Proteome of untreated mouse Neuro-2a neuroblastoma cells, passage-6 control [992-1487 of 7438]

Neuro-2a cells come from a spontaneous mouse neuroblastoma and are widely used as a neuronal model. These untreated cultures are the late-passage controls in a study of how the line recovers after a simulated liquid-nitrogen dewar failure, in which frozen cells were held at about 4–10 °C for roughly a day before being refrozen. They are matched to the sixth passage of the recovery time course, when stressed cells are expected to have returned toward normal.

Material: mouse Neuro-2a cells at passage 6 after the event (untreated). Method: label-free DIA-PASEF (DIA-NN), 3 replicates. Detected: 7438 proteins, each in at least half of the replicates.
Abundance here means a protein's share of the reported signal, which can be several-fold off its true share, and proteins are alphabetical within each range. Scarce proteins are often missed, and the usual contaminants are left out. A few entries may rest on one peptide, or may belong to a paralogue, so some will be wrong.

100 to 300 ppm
Aatf [Q9JKX4]; Abat [P61922]; Abcb10 [Q9JI39]; Acaa2 [Q8BWT1]; Acad9 [Q8JZN5]; Acadl [P51174]; Acbd5 [Q5XG73]; Acly [Q91V92]; Acot13 [Q9CQR4]; Acot7 [Q91V12]; Acsl3 [Q9CZW4]; Actr2 [P61161]; Adpgk [Q8VDL4]; Afg3l1 [Q920A7]; Afg3l2 [Q8JZQ2]; Agk [Q9ESW4]; Agpat4 [Q8K4X7]; Agps [Q8C0I1]; Aifm1 [Q9Z0X1]; Ak3 [Q9WTP7]; Akap8 [Q9DBR0].
Aldh1l1/Aldh1l2 [Q8R0Y6]; Ankrd17 [Q99NH0]; Apmap [Q9D7N9]; Arf5 [P84084]; Arfgap1 [Q9EPJ9]; Arhgef7 [Q9ES28]; Arl3 [Q9WUL7]; Arl6ip1 [Q9JKW0]; Arpc1b [Q9WV32]; Arpc2 [Q9CVB6]; Arpc4 [P59999]; Arxes2/Arxes1 [C0HK80]; Asl [Q91YI0]; Atad1 [Q9D5T0]; Atad2 [G3X963]; Atp13a1 [Q9EPE9]; Atp2b3 [Q8C048]; Atp6v1e1/Atp6v1e2 [P50518]; Aup1 [P70295]; Babam1 [Q3UI43]; Bag2 [Q91YN9].
Bcap29 [Q61334]; Bcas2 [Q9D287]; Bcat1 [P24288]; Bcl2l13 [P59017]; Bdh1 [Q80XN0]; Bola1 [Q9D8S9]; Bola2 [Q8BGS2]; Bop1 [P97452]; Bst2 [Q8R2Q8]; Bub3 [Q9WVA3]; Bzw2 [Q91VK1]; Cad [B2RQC6]; Cand1 [Q6ZQ38]; Capza1 [P47753]; Card19 [Q9D1I2]; Casp3 [P70677]; Cavin2 [Q63918]; Ccar2 [Q8VDP4]; Ccnyl1 [D3YUJ3]; Cct6b [Q61390]; Cd151 [O35566].
Cd164 [Q9R0L9]; Cdc73 [Q8JZM7]; Cdk1 [P11440]; Celf1 [P28659]; Cep55 [Q8BT07]; Cers5 [Q9D6K9]; Cfdp1 [O88271]; Cggbp1 [Q8BHG9]; Champ1 [Q8K327]; Chchd3 [D3Z0L4]; Chchd6 [Q91VN4]; Chd4 [Q6PDQ2]; Chgb [P16014]; Chmp4b [Q9D8B3]; Chtop [Q9CY57]; Cirbp [P60824]; Clic4 [Q9QYB1]; Cluh [Z4YLI8]; Cnpy4 [Q8BQ47]; Col4a2 [P08122]; Colgalt1 [Q8K297].
Copa [Q8CIE6]; Copb2 [O55029]; Cops4 [O88544]; Cops8 [Q8VBV7]; Coq7 [P97478]; Cox6b1 [P56391]; Cpd [O89001]; Cplx1/Cplx2 [P63040]; Cpsf3 [Q9QXK7]; Cpsf6 [Q6NVF9]; Creld1 [Q91XD7]; Crem/Atf1/Creb1 [P27699]; Cryzl1 [Q921W4]; Csrp1 [P97315]; Ctbp1/Ctbp2 [O88712]; Ctcf [Q61164]; Cthrc1 [Q9D1D6]; Ctla2a [P12399]; Ctnnbl1 [Q9CWL8]; Ctsa [P16675]; Cul3 [Q9JLV5].
Cwc15 [Q9JHS9]; Cwc25 [Q9DBF7]; Cybc1 [Q3TYS2]; Cyrib/Cyria [Q921M7]; Dbnl [Q62418]; Dcps [Q9DAR7]; Dctn2 [Q99KJ8]; Ddah2 [Q99LD8]; Ddb1 [Q3U1J4]; Ddrgk1 [Q80WW9]; Ddx1 [Q91VR5]; Ddx17 [Q501J6]; Ddx23 [D3Z0M9]; Ddx27 [Q921N6]; Ddx47 [Q9CWX9]; Ddx52 [Q8K301]; Decr1 [Q9CQ62]; Dhcr7 [O88455]; Dhdds [Q99KU1]; Dhrs1 [Q99L04]; Dhrs4 [Q99LB2].
Dhrs7 [Q9CXR1]; Diablo [Q9JIQ3]; Dnaja3 [Q99M87]; Dnajb6 [O54946]; Dnajc11 [Q5U458]; Dnajc3 [Q91YW3]; Dpm1 [O70152]; Drosha [Q5HZJ0]; Eci1 [P42125]; Eci2 [Q9WUR2]; Edf1 [Q9JMG1]; Efhd2 [Q8C845]; Eif2s3x/Eif2s3y [Q9Z0N1]; Eif3a [P23116]; Eif3d [O70194]; Eif3e [P60229]; Eif3l [Q8QZY1]; Eif4ebp1 [Q60876]; Eif4g2 [Q62448]; Eif5b [Q05D44]; Elavl2 [Q60899].
Elob [P62869]; Emc1 [Q8C7X2]; Emc7 [Q9EP72]; Ergic1 [Q9DC16]; Etf1 [Q8BWY3]; Etfdh [Q921G7]; Fam114a2 [Q8VE88]; Fam76b [Q80XP8]; Farsb [Q9WUA2]; Fasn [P19096]; Fbln1 [Q08879]; Fdps [Q920E5]; Fdxr [Q61578]; Fis1 [Q9CQ92]; Fkbp11 [Q9D1M7]; Fkbp8 [O35465]; Fkbp9 [Q9Z247]; Flnc [Q8VHX6]; Ftsj3 [Q9DBE9]; Fv4 [P10404]; Fxn [O35943].
G3bp2 [P97379]; Galnt2 [Q6PB93]; Gcn1 [E9PVA8]; Ggt7 [Q99JP7]; Glg1 [Q61543]; Glo1 [Q9CPU0]; Gm55359 [A0A2I3BQS8]; Gna11 [P21278]; Gna13 [P27601]; Gng10 [Q9CXP8]; Gnl3 [Q8CI11]; Gns [Q8BFR4]; Golga2 [Q921M4]; Gpd2 [Q64521]; Grk6 [O70293]; Gsn [P13020]; H2-L/H2-D1 [P01897]; Hdlbp [Q8VDJ3]; Heatr1 [G3X9B1]; Hic2 [Q9JLZ6]; Hmgcl [P38060].
Hmox1 [P14901]; Hp1bp3 [Q3TEA8]; Htra4/Htra2 [A2RT60]; Icam2 [P35330]; Idh3g [P70404]; Impdh2 [P24547]; Iqgap1 [Q9JKF1]; Irf2bp2 [E9Q1P8]; Isy1 [Q69ZQ2]; Itga6 [Q61739]; Itgb3 [O54890]; Itm2c [Q91VK4]; Ivd [Q9JHI5]; Jagn1 [Q5XKN4]; Kdm5a [Q3UXZ9]; Krr1 [Q8BGA5]; L1cam [P11627]; Lamtor4 [Q8CF66]; Larp7 [Q05CL8]; Lars1 [Q8BMJ2]; Lasp1 [Q61792].
Lemd3 [Q9WU40]; Lias [Q99M04]; Lnpep [Q8C129]; Lpin1 [Q91ZP3]; Lrpap1 [P55302]; Lsg1 [Q3UM18]; Luc7l2 [Q7TNC4]; Luc7l3 [Q5SUF2]; Lyar [Q08288]; Magt1 [Q9CQY5]; Mapk6/Mapk3/Mapk4/… [Q61532]; Mapre1 [Q61166]; Mars1 [Q68FL6]; Mat2a [Q3THS6]; Mbnl2 [Q8C181]; Mcm2 [P97310]; Mcm6 [P97311]; Mdc1 [Q5PSV9]; Me2 [Q99KE1]; Mesd [Q9ERE7]; Mia3 [A0A0R4J2D3].
Micos10 [Q7TNS2]; Mix23 [Q8R3Q6]; Mlec [Q6ZQI3]; Mlf2 [Q99KX1]; Mocs1 [Q5RKZ7]; Mocs3 [A2BDX3]; Mogs [Q80UM7]; Mphosph10 [Q810V0]; Mrpl14 [Q9D1I6]; Mrpl17 [Q9D8P4]; Mrpl28 [Q9D1B9]; Mrpl38 [Q8K2M0]; Mrpl39 [Q9JKF7]; Mrpl40 [Q9Z2Q5]; Mrpl46 [Q9EQI8]; Mrpl50 [Q8VDT9]; Mrpl54 [Q9CPW3]; Mrps10 [Q80ZK0]; Mrps16 [Q9CPX7]; Mrps26 [Q80ZS3]; Mrps30 [Q9D0G0].
Mrps31 [Q61733]; Mrps35 [Q8BJZ4]; Mrps6 [P58064]; Msi2 [Q920Q6]; Mta2 [Q9R190]; Mtarc2 [Q922Q1]; Mtch2 [Q791V5]; Mtcl2 [E1U8D0]; Mtcl3 [Q6NZL0]; Myh10/Myh14 [Q61879]; Nap1l4 [Q78ZA7]; Nat10 [Q8K224]; Ndufa13 [Q9ERS2]; Ndufa5 [Q9CPP6]; Ndufa7 [Q9Z1P6]; Ndufaf2 [Q59J78]; Ndufaf4 [Q9D1H6]; Ndufb1 [P0DN34]; Ndufb3 [Q9CQZ6]; Ndufb8 [Q9D6J5]; Ndufs3 [Q9DCT2].
Ndufs4 [Q9CXZ1]; Ndufs5 [Q99LY9]; Ndufv1 [Q91YT0]; Ndufv3 [Q3U422]; Nefh [P19246]; Ngfr [Q9Z0W1]; Nip7 [Q9CXK8]; Nmt2/Nmt1 [O70311]; Nnt [Q61941]; Nob1 [Q8BW10]; Noc2l [Q9WV70]; Nol11 [Q8BJW5]; Nop10 [Q9CQS2]; Npm3 [Q9CPP0]; Nrde2 [Q80XC6]; Nsa2 [Q9CR47]; Nt5dc3 [Q3UHB1]; Nudt5 [Q9JKX6]; Nufip2 [Q5F2E7]; Nup107 [Q8BH74]; Nup133 [Q8R0G9].
Nup160 [Q9Z0W3]; Nup214 [Q80U93]; Nup43 [P59235]; Nup54 [Q8BTS4]; Nvl [Q9DBY8]; Nxf1 [Q99JX7]; Ogdhl [B2RXT3]; Ogfr [Q99PG2]; Opa1 [P58281]; Oxa1l [Q8BGA9]; P10404 (MLV-related proviral Env polyprotein); Pacsin2 [Q9WVE8]; Pak2 [Q8CIN4]; Pc [Q05920]; Pcbd1/Pcbd2 [P61458]; Pcm1 [Q9R0L6]; Pcnp [Q6P8I4]; Pcp4 [P63054]; Pdia5 [Q921X9]; Pdss2 [Q33DR3]; Pes1 [Q9EQ61].
Pfdn4 [Q6P0X1]; Pgam5 [Q8BX10]; Pgd [Q9DCD0]; Picalm [Q7M6Y3]; Pigs [Q6PD26]; Pin1 [Q9QUR7]; Pip4p1 [Q3TWL2]; Plbd2 [Q3TCN2]; Pnpt1 [Q8K1R3]; Polr2a [P08775]; Polr2e [Q80UW8]; Polr2j [O08740]; Polr2l [P62876]; Ppan [Q91YU8]; Ppid [Q9CR16]; Ppig [A2AR02]; Pqbp1 [Q91VJ5]; Prdx6 [D3Z0Y2]; Preb [Q9WUQ2]; Prkaca/Prkacb [P05132]; Prmt1 [Q9JIF0].
Prpf3 [Q922U1]; Prps1 [Q9D7G0]; Psma2 [P49722]; Psmb5 [O55234]; Psmb7 [P70195]; Psmc2 [P46471]; Psmc4 [P54775]; Psmc5 [P62196]; Psmc6 [P62334]; Psmd11 [Q8BG32]; Psmd12 [Q9D8W5]; Psmd13 [Q9WVJ2]; Psmd8 [Q9CX56]; Psme3 [P61290]; Psph [Q99LS3]; Pum3 [Q8BKS9]; Pwp1 [Q99LL5]; Qdpr [Q8BVI4]; Qsox2 [Q3TMX7]; Rab35 [Q6PHN9]; Rab5a [Q9CQD1].
Rae1 [Q8C570]; Rala [P63321]; Ralgapb [Q8BQZ4]; Rars1 [Q9D0I9]; Rars2 [Q3U186]; Rassf1 [Q99MK9]; Rbm17 [Q8JZX4]; Rbm19 [Q8R3C6]; Rbm5 [Q91YE7]; Rbm8a [Q9CWZ3]; Rbms1 [Q91W59]; Rdx [P26043]; Rer1 [Q9CQU3]; Rhox2a [Q9D4Y3]; Rhox2d [Q9D4Y3]; Rhox5 [P52651]; Rmdn3 [Q3UJU9]; Rnf213 [E9Q555]; Rpa2 [Q62193]; Rpl10 [Q6ZWV3]; Rpl14 [Q9CR57].
Rpl36a [P83882]; Rplp1 [P47955]; Rpusd3 [Q14AI6]; Rrp12 [Q6P5B0]; Ruvbl2 [Q9WTM5]; Rwdd1 [Q9CQK7]; S100a10 [P08207]; Sacm1l [Q9EP69]; Safb2 [Q80YR5]; Samm50 [Q8BGH2]; Sap130 [Q8BIH0]; Sart1 [Q9Z315]; Scamp1 [Q8K021]; Scarb1 [Q61009]; Scn2a [B1AWN6]; Sco1 [Q5SUC9]; Scrib [Q80U72]; Scyl2 [Q8CFE4]; Sde2 [Q8K1J5]; Sdf4 [Q61112]; Sec11a [Q9R0P6].
Sec13 [Q9D1M0]; Sec22b [O08547]; Septin11 [Q8C1B7]; Sgpl1 [Q8R0X7]; Sin3a [Q60520]; Slc16a1 [P53986]; Slc1a4 [O35874]; Slc2a1 [P17809]; Slc35a4 [A0A087WQH8]; Slc38a1 [Q8K2P7]; Slc38a2 [Q8CFE6]; Sltm [Q8CH25]; Smarca4/Smarca2 [Q3TKT4]; Smarcd1 [Q61466]; Smc4 [Q8CG47]; Smpdl3b [P58242]; Snrnp40 [Q6PE01]; Snrpd1 [P62315]; Snrpe [P62305]; Snx6 [Q6P8X1]; Spc24 [Q9D083].
Spcs3 [Q6ZWQ7]; Src/Fyn/Yes1 [P05480]; Srfbp1 [Q9CZ91]; Srp14 [P16254]; Srp68 [Q8BMA6]; Srsf11 [D6RE22]; Stmn2 [P55821]; Stmn3 [O70166]; Stub1 [Q9WUD1]; Stx1a [O35526]; Stx7 [O70439]; Stxbp1 [O08599]; Syn1 [O88935]; Syne1 [Q6ZWR6]; Syne2 [Q6ZWQ0]; Taf15 [Q8BQ46]; Taf5 [F8VPY2]; Taldo1 [Q93092]; Tars1 [Q9D0R2]; Tbl3 [Q8C4J7]; Tceal8 [Q9CZY2].
Tfg [Q9Z1A1]; Thoc1 [Q8R3N6]; Thoc3 [Q8VE80]; Tia1/Tial1 [P52912]; Timm17a [Q9Z0V8]; Timm8b [P62077]; Tm9sf5 [A2AFI6]; Tma7 [Q8K003]; Tmco1 [Q921L3]; Tmed5 [Q9CXE7]; Tmem126a [Q9D8Y1]; Tmem33 [Q9CR67]; Tmem43 [Q9DBS1]; Tmod3 [Q9JHJ0]; Tmsb4x [P20065]; Tnpo1 [Q8BFY9]; Tox4 [Q8BU11]; Tpd52 [Q62393]; Tppp3 [Q9CRB6]; Trim32 [Q8CH72]; Trir [Q9D735].
Ttc1 [Q91Z38]; Ttyh3 [Q6P5F7]; Txndc5 [Q91W90]; Txnl1 [Q8CDN6]; Txnrd1 [Q9JMH6]; Ubap2 [Q91VX2]; Ube2m [P61082]; Ubl4a [P21126]; Ubqln1 [Q8R317]; Upf1 [Q9EPU0]; Uso1 [Q9Z1Z0]; Usp14 [Q9JMA1]; Usp36 [B1AQJ2]; Usp5 [P56399]; Utp3 [Q9JI13]; Vamp3 [P63024]; Vcl [Q64727]; Vma22 [Q8VE99]; Vmp1 [Q99KU0]; Vps18 [Q8R307]; Vps26a [P40336].
Wars1 [P32921]; Wbp11 [Q923D5]; Wdr36 [Q3TA68]; Wdr75 [Q3U821]; Wwc2 [Q6NXJ0]; Xpo1 [Q6P5F9]; Xrn2 [Q9DBR1]; Yars2 [Q8BYL4]; Ythdf2 [Q91YT7]; Yy2/Yy1 [Q3TTC2]; Zc3h18 [Q0P678]; Zcrb1 [Q9CZ96]; Znf638 [Q61464].